**Large ribosomal subunit protein mL49 (IMG2) in Saccharomyces cerevisiae**

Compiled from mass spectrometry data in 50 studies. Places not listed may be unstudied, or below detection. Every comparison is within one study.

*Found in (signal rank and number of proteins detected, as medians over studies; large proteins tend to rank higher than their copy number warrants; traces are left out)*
- cultured cells [#1700 of 3800 (38 studies, middle half 1200 to 2100)]

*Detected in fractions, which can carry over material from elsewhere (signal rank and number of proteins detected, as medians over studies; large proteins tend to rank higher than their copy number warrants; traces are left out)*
- cultured cells, size-exclusion fraction 6 (high molecular weight) [#100 of 580 (1 study)]
- cultured cells, size-exclusion fraction 5 (high molecular weight) [#160 of 610 (1 study)]
- cultured cells, mitochondria [#470 of 2700 (4 studies, 350 to 640)]
- cultured cells, nucleus [#650 of 3300 (1 study)]
- cultured cells, 3,000 g pellet [#1100 of 3900 (1 study)]

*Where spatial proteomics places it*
- mitochondrion [yeast cells]

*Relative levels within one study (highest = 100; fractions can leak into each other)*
- fractions of cultured cells: 3,000 g pellet 100, 1,000 g pellet 79, 6,000 g pellet 24

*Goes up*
- ethanol vs glucose as carbon source, wild type [Saccharomyces cerevisiae cells]: 2.1x (n=4)

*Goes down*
- nitrogen limitation (C/N 30) vs carbon limitation [Saccharomyces cerevisiae chemostat cultures at dilution rate 0.2 per hour]: 1.5x (n=2)
- nitrogen limitation (C/N 50) vs carbon limitation [Saccharomyces cerevisiae chemostat cultures at dilution rate 0.2 per hour]: 2x (n=2)
- 2 h recovery vs YPE growth, wild type [Saccharomyces cerevisiae cells]: 1.6x (n=3)
- 10 h vs 0 h in sporulation medium [diploid SK1 budding yeast cells]: 2.1x (n=3)

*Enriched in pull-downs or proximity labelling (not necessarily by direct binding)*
- HA-PUB1 WT pull-down vs background control pull-down [anti-HA pull-downs from Saccharomyces cerevisiae cell lysates]: 59x (n=5)
- HA-PUB1 mutant N pull-down vs background control pull-down [anti-HA pull-downs from Saccharomyces cerevisiae cell lysates]: 5.2x (n=5)
- Prp43-TAP pull-down vs untagged control pull-down [TAP pull-downs from Saccharomyces cerevisiae BY4741 cells grown in YPD]: 10x (n=4)
- GFP-Mrp17 pull-down vs GFP alone [anti-GFP pull-downs from Saccharomyces cerevisiae cells expressing GFP, induced with galactose for 5 h]: 2.7x (n=4)
- Phb2-FLAG pull-down vs untagged wild-type control, LDS elution [anti-FLAG pull-downs from lysed mitochondria of Saccharomyces cerevisiae]: 5.9x (n=3)